Schizosaccharomyces pombe LisH domain-containing protein C1711.05 (SPBC1711.05)

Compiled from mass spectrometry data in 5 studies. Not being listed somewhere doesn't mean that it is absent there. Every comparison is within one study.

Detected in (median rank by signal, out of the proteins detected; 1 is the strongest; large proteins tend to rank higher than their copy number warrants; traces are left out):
• cultured cells — rank 1100 of 2400 (3 studies, 1000 to 1200)

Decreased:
• Schizosaccharomyces pombe whole-cell lysates | phosphate-free medium for 4 h vs before starvation | 1.8×
• Schizosaccharomyces pombe whole-cell lysates | phosphate-free medium for 8 h vs before starvation | 2.2×
• Schizosaccharomyces pombe whole-cell lysates | phosphate-free medium for 12 h vs before starvation | 2.5×
• Schizosaccharomyces pombe whole-cell lysates | phosphate-free medium for 24 h vs before starvation | 2.8×
• culture medium of Schizosaccharomyces pombe cells grown in defined synthetic medium for 12 h | phosphate starvation for 12 h vs phosphate-replete medium | 2.7× (n=3)